homer homolog 2 (Drosophila) (HOMER2), Sus scrofa

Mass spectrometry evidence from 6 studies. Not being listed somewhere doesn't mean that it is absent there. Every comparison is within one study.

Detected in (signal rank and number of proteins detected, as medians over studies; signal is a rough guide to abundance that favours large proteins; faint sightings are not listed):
- left ventricle [rank 2200 of 5000 (1 study)]
- skeletal muscle [rank 1900 of 3000 (1 study)]
- right ventricle [rank 2500 of 5000 (1 study)]
- longissimus dorsi muscle [rank 2900 of 5100 (1 study)]
- cerebral cortex [rank 3200 of 4600 (1 study)]
- pancreas [rank 4100 of 6500 (2 studies, 3900 to 4300)]

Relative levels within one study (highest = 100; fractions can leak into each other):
- left ventricle 100, right ventricle 61, right atrium 13, left atrium 12

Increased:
- 6 months vs 0 months old, large-body Lijiang pigs — longissimus dorsi muscle of large-body Lijiang pigs — 1.6-fold (n=3)

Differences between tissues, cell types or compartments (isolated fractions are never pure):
- left atrium vs left ventricle — heart tissue biopsies of pigs — 6-fold lower (n=3)
- right atrium vs right ventricle — heart tissue biopsies of pigs — 4.7-fold lower (n=3)